# MYL9 (Myosin regulatory light polypeptide 9 isoform a) in Callithrix jacchus

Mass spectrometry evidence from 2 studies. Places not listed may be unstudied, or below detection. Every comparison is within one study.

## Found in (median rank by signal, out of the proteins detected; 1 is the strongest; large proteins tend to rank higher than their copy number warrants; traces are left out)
- testis: rank 360 of 2500 (1 study)
- testicular peritubular cells: rank 720 of 2200 (1 study)

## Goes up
- bleomycin (25 µg/ml, 24 h, analysed after 10 days) vs DMSO vehicle [immortalized marmoset testicular peritubular cells (iMKTPC) in culture]: 1.5× (n=4)